At3g57320 – Threonine-tRNA ligase 2, Arabidopsis thaliana [AT3G57320]

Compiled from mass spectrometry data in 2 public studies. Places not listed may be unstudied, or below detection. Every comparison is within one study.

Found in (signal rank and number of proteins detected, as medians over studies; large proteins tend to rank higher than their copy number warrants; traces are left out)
seedling: #3200 of 5000 (1 study)

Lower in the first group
leaves of mature rosette of Arabidopsis thaliana | ciaf1-1 mutant vs wild type Col-0 | 1.4× (n=2)
whole seedlings of Arabidopsis thaliana Col-0 grown 3 days in the dark | 48 h white light vs 0 h (etiolated) | 3.5× (n=3)
whole seedlings of Arabidopsis thaliana Col-0 grown 3 days in the dark | 72 h white light vs 0 h (etiolated) | 2.5× (n=3)